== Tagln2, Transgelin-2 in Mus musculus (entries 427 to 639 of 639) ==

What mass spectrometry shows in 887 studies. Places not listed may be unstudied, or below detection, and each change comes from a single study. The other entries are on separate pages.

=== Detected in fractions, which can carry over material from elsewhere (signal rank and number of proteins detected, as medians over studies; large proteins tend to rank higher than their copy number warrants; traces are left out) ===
  embryonic stem cells, nuclear extract  rank 520 of 3200 (2 studies, 360 to 680)
  dermal microvascular endothelial cells, extracellular vesicles  rank 560 of 3300 (1 study)
  pancreas, soluble fraction  rank 640 of 4000 (1 study)
  liver, cytoplasm  rank 820 of 6600 (1 study)
  skeletal muscle, soluble fraction  rank 590 of 3100 (1 study)
  kidney, nuclear extract  rank 930 of 7200 (1 study)
  liver, mitochondria  rank 490 of 2000 (1 study)
  cortical cultures, culture medium  rank 570 of 2500 (1 study)
  MC3T3-E1 cells, matrix vesicles  rank 470 of 1600 (1 study)
  intestinal organoids, mitochondria  rank 630 of 2700 (1 study)
  embryonic fibroblasts, chromatin gradient fraction 4  rank 540 of 1900 (1 study)
  lung, integral membranes  rank 580 of 2200 (1 study)
  early differentiated embryonic stem cells, chromatin  rank 840 of 4200 (1 study)
  embryonic stem cells, chromatin  rank 830 of 3500 (3 studies, 630 to 1300)
  primary hepatocytes, culture medium  rank 850 of 2900 (1 study)
  C2C12 cells, nucleus  rank 1700 of 5800 (1 study)

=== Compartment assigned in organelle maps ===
  actin-binding proteins  cortical neurons
  cytoplasm  liver

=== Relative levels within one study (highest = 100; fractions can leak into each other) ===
  blastocyst 100, morula 2
  mesangial cells 100, glomerular endothelial cells 35, podocytes 22
  spleen 100, lung 80, skeletal muscle 63, kidney 42, down to cerebellum 31
  kidney 100, liver 29, brain 16
  lung 100, spleen 33, thymus 19, kidney 3
  BV-2 cells 100, cultured microglia 83, microglia 22
  kidney 100, liver 27, brain 21
  lung 100, large intestine 64, stomach 60, spleen 48, down to brain 5
  fractions of neural stem cells: cytosol 100, whole 91, nucleus 27
  fractions of 4T1 cells: motile vesicles 100, blebbisomes 53, large extracellular vesicles 34, 2800 g pellet 28, down to small extracellular vesicles 25

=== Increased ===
  Lactobacillus reuteri lysate vs untreated, day 8 of differentiation — 3T3-L1 adipocytes differentiated in culture — 2.2x (n=4)
  anti-IgM (40 h) vs naive — B cells purified from lymph nodes of adult C57BL/6 mice — 2.1x (n=3)
  anti-IgM + anti-CD40 (40 h) vs naive — B cells purified from lymph nodes of adult C57BL/6 mice — 2.1x (n=3)
  blastocyst vs full-grown oocyte — blastocysts from C57BL/6J female x PWK/PhJ male mice, cultured in vitro from 8-cell embryos vs full-grown oocytes of C57BL/6J female mice — 72x (n=2)
  high-fat diet vs normal chow diet — interscapular brown adipose tissue of mice — 1.7x (n=4)
  Cstb knockout vs wild type — cerebellar synaptosomes of postnatal day 14 mice — 2.5x (n=5)
  DSS colitis day 10 vs healthy — decellularized extracellular matrix of colon from mice — 1.6x (n=5)
  lysolecithin lesion at 7 dpi vs no injection — corpus callosum of mice — 4x (n=4)
  lysolecithin lesion at 14 dpi vs no injection — corpus callosum of mice — 3.5x (n=5)
  Yamanaka factor induction (i4F-NES) vs control — cortex of E15.5 mouse embryos — 4.8x (n=4)
  Lsd1 knockout vs wild type — mouse CCE embryonic stem cells — 1.4x (n=4)
  8 weeks high-fat diet vs 8 weeks regular chow — epididymal visceral white adipose tissue of mice — 2.3x (n=5)
  4 weeks high-fat diet then 4 weeks chow vs 8 weeks regular chow — epididymal visceral white adipose tissue of mice — 2.4x (n=5)
  medium from Atg7 knockout adipocytes vs medium from wild type adipocytes, both on high-fat diet — medium conditioned for 24 h by gonadal white adipose tissue adipocytes from high-fat-diet-fed mice — 1.7x (n=4)
  Bud23 knockout (Mck-Cre) vs Cre-negative littermate control — hearts of 26-day-old Bud23 fl/fl mice — 1.6x (n=3)
  heterozygous Chchd10 mutant knock-in vs wild type — heart tissue of mice — 1.4x (n=4)
  pilocarpine-induced status epilepticus vs mock treatment, both 24 h after, diazepam given to both — hippocampus of adult male C57BL/6N mice — 1.3x (n=4)
  LPS (24 h) vs untreated, in wild type cells — immortalized adult-derived mouse microglial (IMG) cells — 1.6x (n=3)
  unilateral ureteral obstruction vs sham operation — kidney of adult mice — 3.6x (n=5)
  K6W-Ub transgenic vs wild type, at postnatal day 1 — whole lenses of postnatal day 1 C57BL/6J mice — 1.4x (n=3)
  postnatal day 30 vs postnatal day 1, wild type — whole lenses of postnatal day 30 C57BL/6J mice vs whole lenses of postnatal day 1 C57BL/6J mice — 1.4x (n=3)
  DEN-induced tumor vs nontumor tissue of DEN-treated mice — mitochondria isolated from liver of adult C3H/HeJ mice — 2x (n=9)
  hepatocyte-specific HyD-LIR-Venus expression (Alb-Cre) vs HyD-LIR flox/flox control without Cre — livers of 5-week-old HyD-LIR flox/flox mice — 3.9x
  Apc/Smad4 intestinal cancer cachexia vs wild-type littermates, females — liver of C57BL/6N-background mice — 1.5x (n=2)
  Apc/Smad4 intestinal cancer cachexia vs wild-type littermates, males — liver of C57BL/6N-background mice — 1.8x (n=2)
  SEKI melanoma xenograft cachexia vs tumour-free controls, females — liver of BALB/c nude mice — 2.1x (n=2)
  SEKI melanoma xenograft cachexia vs tumour-free controls, males — liver of BALB/c nude mice — 1.9x (n=2)
  CDAHFD vs regular chow — liver of mice — 1.8x (n=6)
  CCl4 vs olive oil control — liver of male C57BL/6 mice — 2.6x (n=3)
  MYC-driven hepatocellular carcinoma (MYC on) vs normal liver (MYC off) — liver of LAP-tTA/tetO-MYC mice — 3.6x (n=9)
  NRF1 knockout vs control — liver of adult C57BL/6 mice — 2.2x (n=12)
  hepatocyte Tsc1 knockout with RagA GTP vs wild type — livers of adult female mice after 24 h fasting — 2.1x (n=4)
  advanced NASH (fibrotic) vs normal — liver of mice — 2.7x (n=8)
  high-fat diet vs regular chow diet, 3 months — liver of Ldlr-deficient mice — 2.4x (n=6)
  high-fat diet vs regular chow diet, 6 months — liver of Ldlr-deficient mice — 3.2x (n=6)
  liver-specific Lonp1 knockout vs wild type — liver of mice — 2.5x (n=3)
  hepatocyte-specific Atg7 knockout vs control — cytoplasmic fraction of livers from 3-month-old C57BL/6 mice — 4.9x
  hepatocyte Atg7 knockout with p62 S351A vs control — cytoplasmic fraction of livers from 3-month-old C57BL/6 mice — 3.3x
  partial hepatectomy vs control — liver of mice — 1.7x (n=7)
  fast food-mimicking diet vs low-fat diet, both at 22 °C for 24 weeks — liver of adult male mice — 2.1x (n=6)
  high-fat diet vs normal chow diet — liver of mice — 1.6x (n=8)
  alectinib vs DMSO — mouse lung tumor-derived cells expressing Eml4-Alk variant 1 — 4.2x (n=4)
  brigatinib vs DMSO — mouse lung tumor-derived cells expressing Eml4-Alk variant 1 — 2.7x (n=4)
  lorlatinib vs DMSO — mouse lung tumor-derived cells expressing Eml4-Alk variant 1 — 5x (n=4)
  lorlatinib vs DMSO — mouse lung tumor-derived cells expressing Eml4-Alk variant 3 — 3.1x (n=4)
  IgE and IL-4 vs untreated — cultured primary mouse mast cells — 1.6x (n=4)
  IgE and IL-33 vs untreated — cultured primary mouse mast cells — 1.8x (n=4)
  IL-4 and IL-33 vs untreated — cultured primary mouse mast cells — 2.1x (n=4)
  IgE, IL-4 and IL-33 vs untreated — cultured primary mouse mast cells — 2x (n=4)
  low arginine vs normal arginine medium, both with GCN2iB — mouse MBEC4 brain microvascular endothelial cells — 1.6x (n=3)
  day 21 vs day 7 of osteogenic differentiation — matrix vesicles isolated from extracellular matrix of MC3T3-E1 mouse osteoblast cultures — 1.5x (n=3)
  lean-mouse adipocyte EVs (ultracentrifugation) vs vehicle — SILAC heavy-labelled mouse MIN6 insulinoma cells — 1.7x (n=4)
  obese-mouse adipocyte EVs (ultracentrifugation) vs vehicle — SILAC heavy-labelled mouse MIN6 insulinoma cells — 1.8x (n=4)
  rd10 (vehicle-treated) vs normal C57BL/6J — neural retina of mice at postnatal day 18 — 1.5x (n=4)
  postnatal day 15 vs day 10 — oocytes isolated from mouse ovaries — quantified only in P15 (n=6)
  cerulein-induced acute pancreatitis vs sham — pancreas of mice — 1.7x (n=6)
  LPS (24 h) vs untreated — serum-free culture medium (secretome) of mouse RAW 264.7 macrophage cells — 8.3x (n=3)
  homozygous Gpatch11 exon 4 deletion mutant vs wild type — retina of Gpatch11 wild-type and mutant mice, total lysate (input) — 1.7x (n=4)
  AdipoR1 knockout vs wild type — neural retina of mice — quantified only in AdipoR1 KO retina (n=6)
  Rho P23H/WT retinitis pigmentosa model vs wild type — retinas of adult C57BL/6J mice — 2.1x (n=8)
  rd10 retinal degeneration vs wild type — retinas of young adult C57BL/6J mice raised in the dark until P28 then in cyclic light — 1.6x (n=6)
  Pkp2 conditional knockout vs control — right ventricle of mice — 1.7x (n=5)
  high-fat diet, L-NAME and chronic hypoxia vs standard chow diet — right ventricle of adult mice — 2x (n=4)
  chronic hypoxia vs standard chow diet (normoxia) — right ventricle of adult mice — 1.8x (n=4)
  chronic hypoxia added to high-fat diet and L-NAME vs high-fat diet and L-NAME alone — right ventricle of adult mice — 2x (n=5)
  round spermatids vs late diplotene spermatocytes — sorted male germ cells from mouse testis — 2.4x (n=3)
  spared nerve injury vs sham surgery, 14 days after — sciatic nerve of 4-week-old male mice — 1.5x (n=6)
  4 weeks vs 1 week of age — spleen of C57BL/6J mice — 1.5x (n=10)
  smooth muscle-specific LRP1 knockout vs wild type — superior mesenteric artery of 14-week-old mice — 10x (n=4)
  embryonic day 14.5 vs embryonic day 12.5 — laser-capture microdissected tail tendon bundles of C57BL/6 mouse embryos — 2.3x (n=3)
  corneal abrasion (18 h) vs basal, in Pax6+/+ mice — tears of adult female mice — 2.9x (n=5)
  corneal abrasion (18 h) vs basal, in Pax6+/- mutant mice — tears of adult male mice — 2.4x (n=5)
  Pax6+/- mutant vs Pax6+/+ control, basal tears — tears of adult female mice — 1.5x (n=5)
  human aromatase overexpression (AROM+) vs wild type — testis of 11-month-old male mice — 3.3x (n=3)
  NHWD870 (4 mg/kg, 3 weeks) vs untreated — testis of six-week-old male C57 mice — 1.4x (n=3)
  exercise training vs sedentary — triceps muscle of mice — 1.8x (n=5)
  proximal tubule megalin deletion vs Cre-negative control, before cardiac arrest and CPR — 24 h urine collections from adult LRP2(fl/fl);apoE-Cre mice — 5.2x (n=2)

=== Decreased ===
  high-fat diet vs normal chow diet — aorta arch of adult male Ldlr-/- mice — 1.5x (n=5)
  angiotensin II infusion vs saline — aorta segments of adult male Apoe-/- mice — 2.6x (n=48)
  angiotensin II infusion vs saline — aorta segments of adult male Ldlr-/- mice — 2.3x (n=48)
  high-fat diet vs regular chow diet, 6 months — aorta of Ldlr-deficient mice — 2x (n=4)
  LPS + IL-4 stimulation vs naive — primary B cells from mouse lymph nodes, activated in culture — 1.8x (n=3)
  activated vs naive — primary B cells from mouse lymph nodes — 1.6x (n=3)
  LPS and IL-4 (24 h) vs naive — CD19+ B cells sorted from lymph nodes of adult C57BL/6 mice — 1.6x (n=3)
  TLR9 ligand added vs none, in wild-type B cells stimulated with anti-IgM and anti-CD40 — splenic CD23+ B cells from mice, purified and stimulated in vitro — 1.6x (n=4)
  TLR9 ligand added vs none, in Rock1 knockout B cells stimulated with anti-IgM and anti-CD40 — splenic CD23+ B cells from mice, purified and stimulated in vitro — 1.6x (n=4)
  4 weeks vs 1 week of age — brain of C57BL/6J mice — 1.6x (n=9)
  LPS (48 h) vs unchallenged, wild type mice — bronchoalveolar lavage fluid of mice — 2.5x
  LPS (48 h) vs unchallenged, mannose receptor knockout mice — bronchoalveolar lavage fluid of mice — 2.6x
  AICAR (0.5 mM, 6 h) vs untreated — conditioned serum-free medium of differentiated C2C12 myotubes — 1.7x (n=5)
  insulin (10 nM, 6 h) vs untreated — conditioned serum-free medium of differentiated C2C12 myotubes — 1.9x (n=5)
  Acly shRNA knockdown vs control — mouse C3H10T1/2 cells — 2x (n=3)
  unstable plaque vs healthy plaque-free artery — carotid artery and aortic vessel segments of ApoE-/- C57BL/6J mice on a high-fat diet after tandem stenosis surgery — 1.6x (n=8)
  Cct8 knockout vs wild type, resting — naive CD4 T cells sorted from lymph nodes of mice — 2.2x (n=3)
  Cct8 knockout vs wild type, activated 24 h — naive CD4 T cells sorted from lymph nodes of mice — 2.5x (n=3)
  CD3/CD28 activation for 24 h vs non-stimulated, empty vector — primary CD4+ T cells from mice transduced with an empty vector — 1.5x (n=4)
  CD3/CD28 stimulation for 48 h vs not stimulated, Foxk1 knockout — CD8+ T cells from wild-type mice — 1.6x (n=4)
  wild-type C. rodentium-attached cells (6 dpi) vs uninfected — EpCAM+ colonic epithelial cells sorted from distal colon of C57BL/6 mice — 2x (n=3)
  CRM12 C. rodentium-attached cells (6 dpi) vs uninfected — EpCAM+ colonic epithelial cells sorted from distal colon of C57BL/6 mice — 2.1x (n=3)
  C. rodentium-attached vs non-attached cells, CRM12 infection at 6 dpi — EpCAM+ colonic epithelial cells sorted from distal colon of C57BL/6 mice — 1.4x (n=3)
  ZNG1 mutant vs wild type, both with Beng50 — cultured mouse cells with mutant ZNG1 vs cultured mouse cells with wild-type ZNG1 — 1.7x (n=4)
  oxaliplatin (50 uM, 48 h) vs vehicle — cultured dorsal root ganglion explants of adult wild-type mice — 1.6x (n=4)
  CYLD-deficient vs wild-type, day 3 of reprogramming — mouse embryonic fibroblasts and early iPSC colonies during reprogramming with Yamanaka factors — 1.7x (n=3)
  CYLD-deficient vs wild-type, day 4 of reprogramming — mouse embryonic fibroblasts and early iPSC colonies during reprogramming with Yamanaka factors — 2.4x (n=3)
  XO vs XX wild type — female 1.8 XX mouse embryonic stem cells — 1.5x (n=6)
  2i + LIF medium vs serum + LIF medium — 46C mouse embryonic stem cells — 1.5x (n=2)
  wild-type LSD1 rescue vs Lsd1 knockout — mouse CCE embryonic stem cells — 1.4x (n=4)
  catalytic-mutant LSD1 (A540E/K662A) rescue vs Lsd1 knockout — mouse CCE embryonic stem cells — 1.4x (n=4)
  48 h vs 0 h — mouse embryonic stem cell-derived gastruloids — 2x (n=3)
  72 h vs 0 h — mouse embryonic stem cell-derived gastruloids — 2.5x (n=3)
  96 h vs 0 h — mouse embryonic stem cell-derived gastruloids — 2x (n=3)
  120 h vs 0 h — mouse embryonic stem cell-derived gastruloids — 2x (n=3)
  Alpk3 W1538X mutant (control AAV9) vs wild type — hearts of adult C57BL/6J mice — 1.5x (n=5)
  Coxiella burnetii infection vs uninfected — extracellular vesicles from J774 mouse macrophage cultures — 1.6x
  AML1-ETO-driven vs MLL-AF9-driven leukemia — leukemia stem cell-enriched GFP+Kit+ bone marrow cells from mice transplanted with LSK cells transduced with an oncogene — 1.6x (n=4)
  NPLC0393 vs no NPLC0393, both with CCl4 — liver of male C57BL/6 mice — 1.7x (n=3)
  4 weeks vs 1 week of age — liver of C57BL/6J mice — 1.6x (n=10)
  p62 T352A knock-in vs p62 wild type, both with hepatocyte Atg7 knockout — cytoplasmic fraction of livers from 3-month-old C57BL/6 mice — 2.9x
  bleomycin vs saline, in Vcan heterozygous mice — lung tissue of mice — 1.6x (n=3)
  osmotic stress (sucrose 450 mosm/L, 24 h) vs control medium, both mock transfected — mouse embryonic fibroblast (MEF) cells — 2.1x (n=5)
  osmotic stress (sucrose 450 mosm/L, 24 h) vs control medium, both Bpgm knockdown — mouse embryonic fibroblast (MEF) cells — 2.6x (n=5)
  Ndufs4 knockout vs non-targeting control — allograft tumors of mouse melanoma cells grown in C57BL/6 mice — 1.4x (n=4)
  24 h activation with anti-CD3/CD28 vs resting, young mice — naive CD4+ T cells purified from spleens of mice — 1.8x (n=3)
  24 h 2D culture of primary hepatocytes vs whole liver — primary hepatocytes isolated from liver of adult male C57BL/6NTac mice and 2D-cultured vs liver of adult male C57BL/6NTac mice — 4.9x (n=8)
  DMXAA (4 h) vs DMSO — serum-free conditioned medium of mouse RAW264.7 macrophage cells — 1.6x (n=3)
  LPS vs untreated, in ROSA control knockout cells — RAW264.7-Dox-Cas9 mouse macrophage cells with Cas9 induced by doxycycline — 1.8x (n=3)
  early diplotene vs late pachytene spermatocytes — sorted male germ cells from mouse testis — 1.9x (n=3)
  retinoic acid (36 h) vs untreated — in vitro cultured undifferentiated spermatogonia from mouse testis — 1.3x (n=3)

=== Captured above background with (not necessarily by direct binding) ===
  10 µM sterculic acid vs vehicle, no LPS — streptavidin pull-downs of biotin-tetrazine clicked proteins from mouse DC2.4 dendritic cells — 3.3x (n=3)
  10 µM sterculic acid vs vehicle, both after 100 ng/mL LPS for 24 h — streptavidin pull-downs of biotin-tetrazine clicked proteins from mouse DC2.4 dendritic cells — 3.3x (n=3)
  anti-GR pull-down vs IgG pull-down, in wild-type cells — anti-GR ChIP pull-downs from mouse embryonic fibroblasts — 2.1x (n=3)
  mTurbo-RBM7 (10 min biotin) vs untagged cells (10 min biotin) — streptavidin pull-downs from mouse embryonic stem cells — quantified only in RBM7 10 min (n=3)
  EGFP-Fis1 pull-down vs EGFP-OMP25 pull-down — anti-GFP pull-downs from mouse fibroblasts expressing EGFP-tagged bait — 4.6x (n=3)
  BMAL1 pull-down vs control IgG — anti-BMAL1, anti-CLOCK and control IgG chromatin pull-downs from crosslinked nuclear extracts of kidney of adult C57BL/6N mice — 4x (n=4)
  APEX2-CCNF biotinylation with biotin-phenol vs without biotin-phenol — streptavidin pull-downs from mouse N2a cells stably expressing myc-APEX2-CCNF — 3.4x (n=3)
  MCM2-TurboID pull-down vs control — streptavidin pull-downs of biotinylated proteins from S-phase synchronized mouse NIH3T3 cells — 6x (n=2)
  POLE3-TurboID pull-down vs control — streptavidin pull-downs of biotinylated proteins from S-phase synchronized mouse NIH3T3 cells — 2.8x (n=2)
  POLE4-TurboID pull-down vs control — streptavidin pull-downs of biotinylated proteins from S-phase synchronized mouse NIH3T3 cells — 2.4x (n=2)
  Biotin-pd7SK pull-down vs scrambled Biotin-scr control — streptavidin pull-downs with biotinylated RNA oligonucleotides from lysate of mouse NSC-34 cells — quantified only in 7SK pull-down (n=3)

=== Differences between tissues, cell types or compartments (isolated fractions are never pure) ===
  MoVes vs small EVs — extracellular vesicles from mouse 4T1 breast cancer cells — 4.5x higher (n=3)
  MoVes vs large EVs — extracellular vesicles from mouse 4T1 breast cancer cells — 2.6x higher (n=3)
  isolated brain endothelial cells vs full brain tissue — Mus musculus — 19x higher (n=4)
  GFP-positive interneurons vs GFP-negative cells, both from sham mice — Mus musculus — 2.2x lower (n=6)
  GFP-positive interneurons vs GFP-negative cells, both sham — Mus musculus — 2.2x lower (n=6)
  RFP-positive vs reporter-negative cells — FACS-sorted cells from mouse embryonic stem cell-derived gastruloids — 3x higher (n=3)
  kidney vs brain — Mus musculus — 6.3x higher (n=2)
  kidney vs brain — Mus musculus — 4.6x higher (n=2)
  kidney vs liver, ZT4 — Mus musculus nuclear extract — 7.8x higher (n=3)
  kidney vs liver, ZT7 — Mus musculus nuclear extract — 11x higher (n=3)
  lung vs kidney — Mus musculus — 31x higher (n=3)
  lung vs liver — Mus musculus membranes — 10x higher (n=3)
  lung vs liver, ZT7 — Mus musculus nuclear extract — 54x higher (n=3)
  lung vs liver, ZT10 — Mus musculus nuclear extract — 14x higher (n=3)
  mesangial cells vs endothelial cells — Mus musculus — 2.3x higher (n=5)
  nucleus vs whole cell input — mouse neural stem cells — 3.2x lower (n=4)
  nucleus vs cytosol — mouse neural stem cells — 3.6x lower (n=4)
  pDC vs cDC1 — Mus musculus — 1.6x higher (n=4)
  pDC vs cDC2 — Mus musculus — 9x higher (n=4)
  podocytes vs endothelial cells — Mus musculus — 1.6x lower (n=5)
  right atrium vs right ventricle — heart tissue of mice — 1.5x higher (n=3)
  epithelial cell-enriched fraction vs whole jejunum tissue — Mus musculus — 2.3x lower (n=9)
  TIS vs parental cell lysate — Mus musculus T-cell blasts — 4.5x higher (n=3)
  TIS vs parental cell lysate — Mus musculus T-cell blasts — 4.7x higher (n=3)
  thymus vs spleen — Mus musculus — 2x lower (n=3)

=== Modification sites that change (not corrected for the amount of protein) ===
  S163 phosphorylation (Q9WVA4): BCNU and auranofin (2 h) vs untreated, both without insulin — 3T3-L1 adipocytes differentiated in culture from fibroblasts — 2.3x lower (n=4)
  S163 phosphorylation (Q9WVA4): insulin stimulation vs no insulin, both untreated — 3T3-L1 adipocytes differentiated in culture from fibroblasts — 2.2x lower (n=4)
  S163 phosphorylation (Q9WVA4): dexamethasone vs untreated, both insulin-stimulated — mouse 3T3-L1 adipocytes differentiated in culture — 4.4x higher (n=4)
  S163 phosphorylation (Q9WVA4): TNF vs untreated, both insulin-stimulated — mouse 3T3-L1 adipocytes differentiated in culture — 4.5x higher (n=4)
  S163 phosphorylation (Q9WVA4): dexamethasone vs untreated, both unstimulated — mouse 3T3-L1 adipocytes differentiated in culture — 4.6x higher (n=4)
  S163 phosphorylation (Q9WVA4): TNF vs untreated, both unstimulated — mouse 3T3-L1 adipocytes differentiated in culture — 4.6x higher (n=4)
  S163 phosphorylation (Q9WVA4): antimycin A vs untreated, both unstimulated — mouse 3T3-L1 adipocytes differentiated in culture — 13x higher (n=4)
  S163 phosphorylation (Q9WVA4): JAK2 V617F vs wild-type JAK2, both untreated — mouse Ba/F3 pro-B cells expressing JAK2 — 1.9x higher (n=4)
  S163 phosphorylation (Q9WVA4): EPO vs untreated, wild-type JAK2 — mouse Ba/F3 pro-B cells expressing JAK2 — 1.8x higher (n=4)
  S163 phosphorylation (Q9WVA4): HBSS starvation (1 h) vs fed DMEM, in ULK1-re-expressing cells — ULK1/ULK2 double knockout mouse embryonic fibroblasts — 1.8x higher (n=5)
  S163 phosphorylation (Q9WVA4): Dp1Tyb (three Dyrk1a copies) vs Dp1Tyb with Dyrk1a reduced to two copies — embryonic hearts of E13.5 mice — 1.8x higher (n=5)
  S163 phosphorylation (Q9WVA4): 450 mOsm/l medium vs 350 mOsm/l control, both at 37 °C — quiescent primary lung fibroblasts from mice, grown to confluence in culture — 1.5x lower (n=2)
  S163 phosphorylation (Q9WVA4): 32 °C vs 37 °C, both in 350 mOsm/l medium — quiescent primary lung fibroblasts from mice, grown to confluence in culture — 1.9x lower (n=2)
  S163 phosphorylation (Q9WVA4): short stimulation vs unstimulated, Taok3 kinase-dead knock-in — FACS-sorted naive CD8+ T cells from spleen of mice — 2.9x higher (n=3)
  S7 phosphorylation (Q9WVA4): TNF vs untreated, both insulin-stimulated — mouse 3T3-L1 adipocytes differentiated in culture — 6.2x higher (n=4)
  S7 phosphorylation (Q9WVA4): TNF vs untreated, both unstimulated — mouse 3T3-L1 adipocytes differentiated in culture — 7.8x higher (n=4)
  S7 phosphorylation (Q9WVA4): EPO vs untreated, wild-type JAK2 — mouse Ba/F3 pro-B cells expressing JAK2 — 1.8x higher (n=4)
  S7 phosphorylation (Q9WVA4): ruxolitinib and EPO vs EPO alone, wild-type JAK2 — mouse Ba/F3 pro-B cells expressing JAK2 — 3x lower (n=4)
  S7 phosphorylation (Q9WVA4): etoposide (0.5 µM, 4 h) vs untreated — mouse embryonic stem cells grown in SILAC medium — 2.5x lower (n=2)
  S7 phosphorylation (Q9WVA4): day 3 vs day 1 after plating, wild-type Erk1 — mouse NIH3T3 cell clones stably expressing human Erk1 — 4x lower (n=3)
  S7 phosphorylation (Q9WVA4): day 3 vs day 1 after plating, Erk1 R84H — mouse NIH3T3 cell clones stably expressing human Erk1 — 3.3x lower (n=3)